Mus musculus Btla – B- and T-lymphocyte attenuator [Q7TSA3]

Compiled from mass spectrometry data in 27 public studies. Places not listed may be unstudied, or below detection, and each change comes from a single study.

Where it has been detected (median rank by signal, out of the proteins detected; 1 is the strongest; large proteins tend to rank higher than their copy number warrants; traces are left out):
B cells [#2100 of 6000 (3 studies, 1500 to 4700)]
marginal zone B cells [#2200 of 4900 (1 study)]
splenic marginal zone B cells [#2200 of 4900 (1 study)]
activated CD4+ T cells [#2200 of 4600 (2 studies, 2000 to 2400)]
spleen B cells [#3300 of 5900 (2 studies, 3100 to 3600)]
MutuDC cells [#3500 of 6400 (1 study)]
CD4+ T cells [#4000 of 7400 (3 studies, 2700 to 4900)]
spleen [#4300 of 8400 (4 studies, 3700 to 5400)]
lymph node T cells [#4000 of 7000 (1 study)]
activated B cells [#4300 of 7800 (2 studies, 3600 to 5000)]
CD8 T cells [#4400 of 6700 (3 studies, 3700 to 4900)]

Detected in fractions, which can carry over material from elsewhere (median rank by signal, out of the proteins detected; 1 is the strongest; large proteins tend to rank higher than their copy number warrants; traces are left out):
M1 myeloid leukemia cells, cell surface [#200 of 800 (1 study)]
T-cell blasts, T-cell immunological synaptosomes [#480 of 3300 (1 study)]
splenic dendritic cells, plasma membrane [#340 of 1400 (1 study)]

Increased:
Eif4a1 knockout vs wild type — splenic B cells from Cd23-cre mice activated for 24 h on CD40L-expressing feeder cells with IL-4 — 1.7× (n=3)
rapamycin vs no rapamycin, both with anti-IgM + anti-CD40 + IL-4 — primary B cells from mouse lymph nodes, activated in culture — 1.9× (n=3)
TLR9 ligand added vs none, in Rock1 knockout B cells stimulated with anti-IgM and anti-CD40 — splenic CD23+ B cells from mice, purified and stimulated in vitro — 1.3× (n=4)
adenine-induced chronic kidney disease vs control diet, both vehicle-treated — tibial bone marrow of adult male C57BL/6JCrl mice — 1.6× (n=5)
4 weeks vs 1 week of age — brain of C57BL/6J mice — 1.6× (n=9)
CD3/CD28 activation for 24 h vs non-stimulated, empty vector — primary CD4+ T cells from mice transduced with an empty vector — 1.7× (n=4)

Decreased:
LPS + IL-4 stimulation vs naive — primary B cells from mouse lymph nodes, activated in culture — 3× (n=3)
activated vs naive — primary B cells from mouse lymph nodes — 2.4× (n=3)
LPS and IL-4 (24 h) vs naive — CD19+ B cells sorted from lymph nodes of adult C57BL/6 mice — 2.1× (n=3)
anti-CD40 + IL-4 (40 h) vs naive — B cells purified from lymph nodes of adult C57BL/6 mice — 3× (n=3)
anti-IgM (40 h) vs naive — B cells purified from lymph nodes of adult C57BL/6 mice — 2.4× (n=3)
anti-IgM + anti-CD40 (40 h) vs naive — B cells purified from lymph nodes of adult C57BL/6 mice — 2.8× (n=3)
anti-IgM + anti-CD40 + IL-4 (40 h) vs naive — B cells purified from lymph nodes of adult C57BL/6 mice — 4.4× (n=3)
anti-IgM + IL-4 (40 h) vs naive — B cells purified from lymph nodes of adult C57BL/6 mice — 4.5× (n=3)
Compound 27 Elovl1 inhibitor (7 days) vs vehicle — membrane fraction of bone marrow cells from INR leukemic mice co-cultured with bone marrow endothelial cells — 3.7× (n=3)
FOXK1 overexpression vs empty vector, both activated with CD3/CD28 for 24 h — primary CD4+ T cells from mice transduced with a Foxk1 vector vs primary CD4+ T cells from mice transduced with an empty vector — 1.6× (n=4)
FOXK1 overexpression vs empty vector, both activated with CD3/CD28 for 48 h — primary CD4+ T cells from mice transduced with a Foxk1 vector vs primary CD4+ T cells from mice transduced with an empty vector — 1.5× (n=4)
Dot1l knockout vs wild type — mouse CD8 T cells activated and expanded in culture for 8 days — 3.2× (n=4)
cold (5 °C) vs thermoneutral (30 °C), 3 weeks — subcutaneous white adipose tissue of male C57BL/6J mice — 2× (n=5)

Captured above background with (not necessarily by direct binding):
BTLA-OST pull-down vs untagged control pull-down, untreated — anti-Strep-tag affinity purifications from activated CD4+ effector T cells of mice — quantified only in BTLA 0 min (n=3)
BTLA-OST pull-down vs untagged control pull-down, pervanadate for 30 s — anti-Strep-tag affinity purifications from activated CD4+ effector T cells of mice — quantified only in BTLA 30 s (n=3)
BTLA-OST pull-down vs untagged control pull-down, pervanadate for 5 min — anti-Strep-tag affinity purifications from activated CD4+ effector T cells of mice — quantified only in BTLA 5 min (n=3)
BTLA-OST pull-down vs untagged control pull-down, pervanadate for 15 min — anti-Strep-tag affinity purifications from activated CD4+ effector T cells of mice — 130× (n=3)
lock-HRP conjugate vs unlinked lock and HRP mixture, on pMHC N4 probes — streptavidin pull-downs of biotin-tagged proteins from OT-1 CD8+ T cells on DNA tension probe surfaces presenting pMHC N4 — 3.8× (n=3)

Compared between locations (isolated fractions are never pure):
TIS vs parental cell lysate — Mus musculus T-cell blasts — 78× higher (n=3)
exosomes vs parental cell lysate — Mus musculus T-cell blasts — 17× higher (n=3)
TIS vs parental cell lysate — Mus musculus T-cell blasts — quantified only in CD8 TIS (n=3)